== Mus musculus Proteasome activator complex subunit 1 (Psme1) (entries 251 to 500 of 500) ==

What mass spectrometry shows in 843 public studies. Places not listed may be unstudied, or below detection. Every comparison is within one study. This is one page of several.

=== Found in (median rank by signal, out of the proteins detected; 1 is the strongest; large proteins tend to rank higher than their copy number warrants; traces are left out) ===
blood plasma  no. 570 of 1400 (3 studies, 470 to 730)
left atrium  no. 1100 of 5300 (2 studies, 600 to 1600)
nucleus pulposus  no. 1000 of 4300 (1 study)
kidney tubules  no. 1200 of 6100 (2 studies)
hypothalamus  no. 1100 of 5000 (8 studies, middle half 900 to 1500)
muscle  no. 940 of 3500 (1 study)
right atrium  no. 1200 of 5500 (2 studies, 590 to 1800)
seminal vesicle  no. 380 of 560 (1 study)
midbrain  no. 1200 of 5100 (1 study)
prefrontal cortex  no. 1200 of 5600 (4 studies, 960 to 2300)
MIN6 cells  no. 1200 of 5600 (2 studies, 920 to 1500)
induced regulatory T cells  no. 1000 of 3800 (1 study)
MPC3 cells  no. 860 of 2500 (1 study)
retinal progenitor cells  no. 1200 of 4700 (1 study)
dorsal root ganglion  no. 1600 of 7900 (3 studies, 810 to 1700)
round spermatids  no. 1400 of 6100 (2 studies, 970 to 1800)
frontal cortex  no. 1300 of 5400 (2 studies, 910 to 1700)
Renca cells  no. 550 of 920 (1 study)
skeletal muscle  no. 1000 of 3200 (15 studies, middle half 630 to 1100)
tenocytes  no. 1500 of 6200 (1 study)
KPK cells  no. 1100 of 3700 (1 study)
cultured hippocampal neurons  no. 1300 of 4400 (1 study)
triceps brachii muscle  no. 870 of 2000 (1 study)
C2C12 myoblasts  no. 810 of 1700 (1 study)
N9 microglia  no. 1600 of 6300 (1 study)
thalamus  no. 1900 of 8800 (1 study)
osteoclasts  no. 1200 of 3400 (1 study)
CGR8 cells  no. 1600 of 6000 (1 study)
brain  no. 1500 of 5100 (41 studies, middle half 1200 to 1700)
mammary xenograft tumor (Homo sapiens with Mus musculus)  no. 1800 of 8100 (1 study)
hippocampal neurons  no. 1800 of 7300 (2 studies, 1500 to 2000)
head  no. 1600 of 5800 (1 study)
muscle stem cells  no. 1600 of 5900 (2 studies, 280 to 2900)
striatum  no. 1600 of 5700 (7 studies, 940 to 3100)
MH22a cells  no. 1700 of 6300 (1 study)
pancreatic ductal adenocarcinoma xenograft (Homo sapiens with Mus musculus)  no. 1100 of 2800 (1 study)
tibialis anterior muscle  no. 930 of 1900 (4 studies, 320 to 1300)
hippocampus  no. 1400 of 4400 (39 studies, middle half 950 to 1800)
RIL-175 cells  no. 940 of 1900 (1 study)
colon enterocytes  no. 840 of 1500 (1 study)
suprachiasmatic nucleus  no. 860 of 1500 (1 study)
gastrocnemius muscle  no. 1200 of 3100 (6 studies, 950 to 1700)
quadriceps muscle  no. 1200 of 3100 (3 studies, 1100 to 1800)
urine  no. 1000 of 2000 (1 study)
retina  no. 1500 of 4400 (11 studies, middle half 1300 to 1800)
TtT/GF cells  no. 1000 of 2000 (1 study)
hippocampal slice culture  no. 960 of 1800 (1 study)
cardiac endothelial cells  no. 1100 of 2100 (1 study)
sperm  no. 1500 of 4200 (3 studies, 970 to 1500)
hippocampal CA pyramidal cell layer  no. 1400 of 3800 (1 study)
colon absorptive progenitor cells  no. 960 of 1600 (1 study)
colon crypt stem cells  no. 960 of 1600 (1 study)
circle of Willis  no. 1500 of 4000 (1 study)
medial prefrontal cortex  no. 1200 of 2400 (1 study)
brainstem  no. 1700 of 5000 (2 studies, 1300 to 2100)
cerebellum  no. 1800 of 5500 (9 studies, middle half 1100 to 2000)
corpus callosum  no. 1800 of 5100 (2 studies, 1300 to 2200)
forebrain excitatory neurons  no. 1700 of 4700 (1 study)
cerebral cortex  no. 1800 of 5000 (13 studies, middle half 1400 to 2100)
spinal cord  no. 1400 of 3400 (4 studies, 1300 to 2000)
cortex  no. 1600 of 4200 (3 studies, 310 to 1600)
cerebrospinal fluid  no. 1100 of 2000 (2 studies, 1100 to 1200)
primary neurons  no. 2400 of 9200 (1 study)
superior mesenteric artery  no. 1300 of 2400 (1 study)
blastocyst  no. 1700 of 4300 (2 studies, 1500 to 1900)
Pfa1 embryonic fibroblasts  no. 1100 of 1900 (1 study)
ventral tegmental area  no. 1500 of 3200 (1 study)
primary myoblasts  no. 1900 of 5000 (2 studies, 1800 to 1900)
ear dermis  no. 1200 of 2000 (1 study)
dentate gyrus granule cell layer  no. 1600 of 3700 (1 study)
back skin dermis  no. 1200 of 1900 (1 study)
cortical astrocytes  no. 1700 of 3900 (2 studies, 610 to 2900)
KP-1 cells  no. 1700 of 3600 (1 study)
NSC-34 cells  no. 2300 of 6300 (1 study)
NCU10K cells  no. 1700 of 3600 (1 study)
gastric epithelial cells  no. 1900 of 4400 (1 study)
lymph node fibroblastic reticular cells  no. 1600 of 2800 (1 study)
muscle satellite cells  no. 1600 of 2700 (1 study)
motor cortex  no. 1400 of 2100 (1 study)
mixed forebrain culture  no. 1900 of 3300 (1 study)
aortic root  no. 1600 of 2400 (1 study)
cortical thymic epithelial cells  no. 1800 of 2900 (1 study)
oocytes  no. 2600 of 3900 (2 studies, 1200 to 3900)
dentate gyrus  no. 3200 of 4700 (1 study)
cancer-associated fibroblasts  no. 3600 of 5500 (1 study)
nucleus accumbens  no. 3700 of 5400 (1 study)

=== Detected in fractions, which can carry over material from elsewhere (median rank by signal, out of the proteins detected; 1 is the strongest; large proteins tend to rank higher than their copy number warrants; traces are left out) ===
bone marrow, cytoplasm  no. 180 of 7300 (1 study)
T cells, extracellular vesicles  no. 55 of 620 (1 study)
blood plasma, extracellular vesicles  no. 87 of 1500 (1 study)
lung, nuclear extract  no. 240 of 7400 (1 study)
MH-S cells, extracellular vesicles  no. 200 of 4300 (1 study)
gonadal white adipocytes, culture medium  no. 260 of 6900 (1 study)
brain microvessels, microvascular fragments  no. 340 of 9100 (1 study)
cytotoxic T cells, extracellular vesicles  no. 95 of 590 (1 study)
pancreatic cancer cells, culture medium  no. 220 of 2800 (1 study)
lung, soluble fraction  no. 190 of 1900 (1 study)
liver, cytoplasm  no. 350 of 6600 (1 study)
bone marrow neutrophils, neutrophil extracellular traps  no. 300 of 4600 (1 study)
lung, insoluble fraction  no. 200 of 2000 (1 study)
bone marrow neutrophils, neutrophil extracellular traps (Mus musculus with SFTS virus)  no. 330 of 4200 (1 study)
mesothelial cells, cytosol  no. 340 of 4200 (1 study)
cortical cultures, culture medium (Mus musculus with Human alphaherpesvirus 1)  no. 280 of 2600 (1 study)
liver, nuclear extract  no. 470 of 6500 (1 study)
kidney, nuclear extract  no. 540 of 7200 (1 study)
hepatic stellate cells, cytosol  no. 380 of 3100 (1 study)
small intestinal epithelial cells, cytosol  no. 500 of 4900 (1 study)
astrocytes, culture medium  no. 430 of 3400 (1 study)
cortical cultures, culture medium  no. 370 of 2500 (1 study)
cytotoxic T cells, culture medium  no. 240 of 1000 (1 study)
T-cell blasts, T-cell immunological synaptosomes  no. 440 of 3300 (1 study)
triceps brachii muscle, soluble fraction  no. 210 of 720 (1 study)
primary hepatocytes, culture medium  no. 430 of 2900 (1 study)
embryonic fibroblasts, culture medium  no. 380 of 2300 (2 studies, 220 to 550)
bone marrow, membranes  no. 770 of 8500 (1 study)
Melan-a cells, culture medium  no. 250 of 850 (1 study)
C2C12 cells, cytoplasm  no. 760 of 6900 (1 study)
embryonic stem cells, nucleus  no. 600 of 4200 (1 study)
cortical neurons, membranes  no. 410 of 1900 (1 study)
cancer-associated fibroblasts, culture medium  no. 560 of 3400 (1 study)
primary myoblasts, cytoplasm  no. 600 of 3800 (1 study)
9091 pancreatic cancer cells, culture medium  no. 520 of 2700 (1 study)
bone marrow-derived macrophages, culture medium  no. 340 of 1200 (1 study)
cortical neuron neurites, neurites  no. 670 of 4500 (1 study)
cortical neuron soma, soma  no. 760 of 5800 (1 study)
dental epithelium, nucleus  no. 460 of 2000 (1 study)
reprogrammed hepatocytes, culture medium  no. 420 of 1700 (1 study)
MC38 cells, culture medium  no. 440 of 1800 (1 study)
heart left ventricle, soluble fraction  no. 780 of 5500 (1 study)
hepatocytes, culture medium  no. 390 of 1400 (1 study)
hippocampus, cytosol  no. 930 of 7800 (1 study)
8661 pancreatic cancer cells, culture medium  no. 580 of 2600 (1 study)
pancreas, soluble fraction  no. 740 of 4000 (1 study)
heart, membranes  no. 850 of 4900 (1 study)
T-cell blasts, exosomes  no. 690 of 3100 (1 study)
iKras PDAC cells, OOPS organic phase  no. 650 of 2600 (1 study)
cerebral cortex, cytosol  no. 1100 of 8200 (1 study)
liver, membranes  no. 770 of 3500 (1 study)
liver, post-nuclear supernatant  no. 810 of 3800 (1 study)
stem cells, chromatin  no. 870 of 4300 (1 study)
embryonic stem cells, cytosol  no. 780 of 3300 (1 study)
brain endothelial cells, extracellular vesicles  no. 980 of 4900 (1 study)
liver, extracellular matrix  no. 750 of 2800 (1 study)
GT1-7 cells, light organelle pellet  no. 860 of 3500 (1 study)
lung, extracellular vesicles  no. 1100 of 3600 (1 study)
mesothelial cells, membranes  no. 1700 of 6000 (1 study)
cerebral cortex, synaptosomes  no. 2100 of 8100 (1 study)
hippocampus, synaptosomes  no. 2200 of 8100 (1 study)
embryonic stem cells, chromatin  no. 2200 of 7900 (1 study)

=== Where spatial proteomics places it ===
proteasome  kidney, liver, tibialis anterior muscle
cytosol  E14TG2a cells

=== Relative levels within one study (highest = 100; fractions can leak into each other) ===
spleen 100, lung 36, liver 32, skeletal muscle 27, down to cerebellum 14
liver 100, kidney 30, brain 16
spleen 100, thymus 51, lung 26, kidney 3
cultured microglia 100, microglia 71, BV-2 cells 26
liver 100, kidney 41, brain 24
small intestine 100, liver 95, subcutaneous white adipose tissue 61, gonadal adipose tissue 56, down to brain 13
paw skin 100, sciatic nerve 70, dorsal root ganglion 48, dorsal spinal cord 26
fractions of neural stem cells: cytosol 100, whole 50, nucleus 10
fractions of 4T1 cells: large extracellular vesicles 100, 2800 g pellet 94, blebbisomes 34, small extracellular vesicles 17, down to motile vesicles 12

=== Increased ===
trametinib plus nintedanib (3 days) vs untreated, in secreted proteins in concentrated culture supernatant of mouse 9091 pancreatic cancer cells: 2.2x (n=3)
trametinib plus nintedanib (7 days) vs untreated, in secreted proteins in concentrated culture supernatant of mouse 9091 pancreatic cancer cells: 1.9x (n=3)
blastocyst vs full-grown oocyte, in blastocysts from C57BL/6J female x PWK/PhJ male mice, cultured in vitro from 8-cell embryos vs full-grown oocytes of C57BL/6J female mice: quantified only in Blastocyst (n=2)
mTOR inhibitor (5 days) vs normal E4.5, in single pre-implantation mouse embryos: 2.3x (n=4)
5 days after Trypanosoma brucei brucei infection vs before infection, in control Black mice, in blood plasma of C57BL/6 (Black) mice: 4.4x (n=4)
5 days after Trypanosoma brucei brucei infection vs before infection, in haptoglobin-knockout mice, in blood plasma of haptoglobin-knockout mice: 4x (n=4)
12 days after Trypanosoma brucei brucei infection vs before infection, in control Black mice, in blood plasma of C57BL/6 (Black) mice: 3.1x (n=3)
12 days after Trypanosoma brucei brucei infection vs before infection, in haptoglobin-knockout mice, in blood plasma of haptoglobin-knockout mice: 3x (n=3)
cold (5 °C) vs thermoneutral (30 °C), 3 weeks, in small-protein-enriched blood plasma of male C57BL/6J mice: 1.7x (n=8)
H. pylori gavage (4 weeks) vs water gavage, in serum of mice: 1.9x (n=6)
LPS (24 h) vs untreated, wild type, in bone marrow-derived macrophages from mice: 1.6x (n=3)
LPS (48 h) vs untreated, wild type, in bone marrow-derived macrophages from mice: 1.8x (n=3)
PGN4.9 nanoadjuvant vs no nanoadjuvant, in IL-4-polarised macrophages, in bone marrow-derived macrophages from C57BL/6 mice differentiated in culture with M-CSF: 2x (n=3)
leukemia with homozygous mutant IL7R vs control pro/pre-B cells, in sorted CD45-intermediate B220-intermediate IgM-negative pro- and pre-B cell precursors from bone marrow of mice: 1.8x (n=3)
lysolecithin lesion at 7 dpi vs no injection, in corpus callosum of mice: 2.5x (n=4)
lysolecithin lesion at 14 dpi vs no injection, in corpus callosum of mice: 3.6x (n=5)
50 nM rapamycin (40 h) vs DMSO in Ctu1 knockout cells, in mouse EPP2 pancreatic cancer cells with doxycycline-induced Cas9: 1.6x (n=5)
50 nM rapamycin (40 h) vs DMSO in Elp3 knockout cells, in mouse EPP2 pancreatic cancer cells with doxycycline-induced Cas9: 1.7x (n=5)
48 h vs 0 h, in mouse embryonic stem cell-derived gastruloids: 1.6x (n=3)
Sindbis-eGFP vector (72 h) vs PBS injection, in organotypic hippocampal slice cultures from C57BL/6 mouse pups: 1.7x (n=6)
wild-type Citrobacter rodentium infection vs uninfected, in intestinal epithelial cells isolated from the colon of mice: 1.3x (n=2)
differentiated enterocyte-like state (Wnt inhibition with IWP-2) vs crypt-like state (Wnt stimulation with CHIR99021), in mini-gut organoids grown from mouse Lgr5+ intestinal stem cells in Matrigel: 2.2x (n=3)
differentiated (Wnt inhibition, IWP-2) vs crypt-like (Wnt stimulation, CHIR99021), in mini-gut organoids grown in Matrigel from mouse Lgr5+ intestinal stem cells: 2.2x (n=3)
unilateral ureteral obstruction vs sham operation, in kidney of adult mice: 3.9x (n=5)
hepatocyte-specific HyD-LIR-Venus expression (Alb-Cre) vs HyD-LIR flox/flox control without Cre, in livers of 5-week-old HyD-LIR flox/flox mice: 2.1x
NPLC0393 vs no NPLC0393, both with CCl4, in liver of male C57BL/6 mice: 1.3x (n=3)
hepatocyte-specific Atg7 knockout vs control, in cytoplasmic fraction of livers from 3-month-old C57BL/6 mice: 2.8x
hepatocyte Atg7 knockout with p62 S351A vs control, in cytoplasmic fraction of livers from 3-month-old C57BL/6 mice: 1.9x
Neisseria OMVs (50 µg/mL, 24 h) vs PBS, in mouse macrophages in culture: 1.6x (n=3)
LPS (100 ng/ml, 24 h) vs untrained, in macrophages differentiated in culture from mouse Hoxb8 progenitors with M-CSF: 2x (n=4)
poly(I:C) (10 µg/ml, 24 h) vs untrained, in macrophages differentiated in culture from mouse Hoxb8 progenitors with M-CSF: 2.2x (n=4)
IL-4 and IL-33 vs untreated, in cultured primary mouse mast cells: 1.5x (n=4)
tirapazamine-resistant subline (kept in 5 µM tirapazamine) vs parental line, in mouse MH22a hepatoma cells: 1.4x (n=3)
cerulein-induced acute pancreatitis vs sham, in pancreas of mice: 1.6x (n=6)
IFN-γ activation vs resting, in phagosomes isolated from RAW264.7 mouse macrophages: 5.9x (n=3)
LPS vs untreated, in ROSA control knockout cells, in RAW264.7-Dox-Cas9 mouse macrophage cells with Cas9 induced by doxycycline: 1.6x (n=3)
AdipoR1 knockout vs wild type, in neural retina of mice: 1.9x (n=6)
rd10 retinal degeneration vs wild type, in retinas of young adult C57BL/6J mice raised in the dark until P28 then in cyclic light: 2.3x (n=6)
4 weeks vs 1 week of age, in spleen of C57BL/6J mice: 2x (n=10)
smooth muscle-specific LRP1 knockout vs wild type, in superior mesenteric artery of 14-week-old mice: 2.3x (n=4)
human aromatase overexpression (AROM+) vs wild type, in testis of 11-month-old male mice: 2x (n=3)
Mov10l1 conditional knockout vs littermate control, in testes of adult mice: 1.7x (n=5)

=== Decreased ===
4 weeks vs 1 week of age, in brain of C57BL/6J mice: 2.8x (n=9)
CD3/CD28 activation for 48 h vs non-stimulated, empty vector, in primary CD4+ T cells from mice transduced with an empty vector: 1.8x (n=4)
CD3/CD28 stimulation for 48 h vs not stimulated, Foxk1 knockout, in CD8+ T cells from wild-type mice: 1.6x (n=4)
wild-type C. rodentium-attached cells (6 dpi) vs uninfected, in EpCAM+ colonic epithelial cells sorted from distal colon of C57BL/6 mice: 1.8x (n=3)
CRM12 C. rodentium-attached cells (6 dpi) vs uninfected, in EpCAM+ colonic epithelial cells sorted from distal colon of C57BL/6 mice: 2.1x (n=3)
C. rodentium-attached vs non-attached cells, wild-type infection at 6 dpi, in EpCAM+ colonic epithelial cells sorted from distal colon of C57BL/6 mice: 1.4x (n=3)
C. rodentium-attached vs non-attached cells, CRM12 infection at 6 dpi, in EpCAM+ colonic epithelial cells sorted from distal colon of C57BL/6 mice: 1.5x (n=3)
ZNG1 mutant vs wild type, both with Beng50, in cultured mouse cells with mutant ZNG1 vs cultured mouse cells with wild-type ZNG1: 1.6x (n=4)
2iL to serum/LIF for 1 day vs 2iL, in mouse E14Tg2a embryonic stem cells: 2.1x (n=3)
2iL to serum/LIF for 3 days vs 2iL, in mouse E14Tg2a embryonic stem cells: 1.9x (n=3)
72 h vs 0 h, in mouse embryonic stem cell-derived gastruloids: 1.8x (n=3)
120 h vs 0 h, in mouse embryonic stem cell-derived gastruloids: 2.3x (n=3)
cardiac-specific Cox10 knockout vs wild type, in heart of young mice: 1.5x (n=5)
CCl4 vs olive oil control, in liver of male C57BL/6 mice: 1.3x (n=3)
p62 T352A knock-in vs p62 wild type, both with hepatocyte Atg7 knockout, in cytoplasmic fraction of livers from 3-month-old C57BL/6 mice: 2.1x
osmotic stress (sucrose 450 mosm/L, 24 h) vs control medium, both Bpgm knockdown, in mouse embryonic fibroblast (MEF) cells: 1.6x (n=5)
valinomycin with oleic acid vs valinomycin alone, in mouse NIH-3T3 fibroblasts: 1.8x (n=3)
postnatal day 5 vs day 2, in oocytes isolated from mouse ovaries: 5.9x (n=6)
zygotene vs leptotene spermatocytes, in sorted male germ cells from mouse testis: 1.7x (n=3)
activated (CD11a-positive) vs control (CD11a-negative) CD4+ T cells, in wild-type mice, in flow-sorted splenic CD4+ T cells from Plasmodium chabaudi-infected mice at day 6 of infection: 1.6x (n=3)
activated (CD11a-positive) vs control (CD11a-negative) CD4+ T cells, in P2rx7 knockout mice, in flow-sorted splenic CD4+ T cells from Plasmodium chabaudi-infected mice at day 6 of infection: 1.7x (n=3)

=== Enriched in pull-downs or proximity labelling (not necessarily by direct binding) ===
RACK2 pull-down vs beads without RACK2, in pull-downs with avidin beads from mouse liver lysate: 7x (n=2)
Anxa1-Cre APEX2 pull-down vs Cre-negative control, Lrrk2 G2019S vehicle, in streptavidin pull-downs of APEX2-biotinylated proteins from the striatum of adult mice with Anxa1-Cre-targeted dopamine axons: 30x (n=3)
Anxa1-Cre APEX2 pull-down vs Cre-negative control, Lrrk2 G2019S vehicle, in streptavidin pull-downs of APEX2-biotinylated proteins from the substantia nigra pars compacta of adult mice with Anxa1-Cre-targeted dopamine neurons: 9.4x (n=3)

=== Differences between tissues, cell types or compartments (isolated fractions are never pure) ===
MoVes vs large EVs, in extracellular vesicles from mouse 4T1 breast cancer cells: 9.3x lower (n=3)
brain capillary fraction vs whole brain lysate, in Mus musculus: 2.6x lower (n=4)
isolated brain endothelial cells vs full brain tissue, in Mus musculus: 4.6x higher (n=4)
GFP-positive interneurons vs GFP-negative cells, both from sham mice, in Mus musculus: 1.9x lower (n=6)
GFP-positive interneurons vs GFP-negative cells, both sham, in Mus musculus: 2.7x lower (n=6)
cTECs vs mTECs, in Mus musculus: 2.1x lower (n=3)
dorsal spinal cord vs dorsal root ganglia, in Mus musculus: 1.7x lower (n=6)
nuclear extract vs cytosolic fraction, in fractions of E14 mouse embryonic stem cells: 6.2x lower (n=2)
BFP-positive vs reporter-negative cells, in FACS-sorted cells from mouse embryonic stem cell-derived gastruloids: 1.7x higher (n=3)
GFP-positive vs reporter-negative cells, in FACS-sorted cells from mouse embryonic stem cell-derived gastruloids: 1.9x higher (n=3)
RFP-positive vs reporter-negative cells, in FACS-sorted cells from mouse embryonic stem cell-derived gastruloids: 1.7x higher (n=3)
kidney vs brain, in Mus musculus: 1.8x higher (n=2)
kidney vs brain, in Mus musculus: 1.7x higher (n=2)
kidney vs liver, ZT10, in Mus musculus nuclear extract: 3.3x lower (n=3)
liver vs kidney, in Mus musculus: 1.5x higher (n=4)
liver vs brain, in Mus musculus: 6.1x higher (n=2)
liver vs brain, in Mus musculus: 4.2x higher (n=2)
lung vs kidney, in Mus musculus: 7.5x higher (n=3)
lung vs liver, in Mus musculus membranes: 1.6x higher (n=3)
nucleus vs whole cell input, in mouse neural stem cells: 5.1x lower (n=4)
nucleus vs cytosol, in mouse neural stem cells: 10x lower (n=4)
TIS vs parental cell lysate, in Mus musculus T-cell blasts: 1.6x lower (n=3)
exosomes vs parental cell lysate, in Mus musculus T-cell blasts: 2x lower (n=3)
TIS vs parental cell lysate, in Mus musculus T-cell blasts: 3.3x lower (n=3)
thymus vs spleen, in Mus musculus: 2.2x lower (n=3)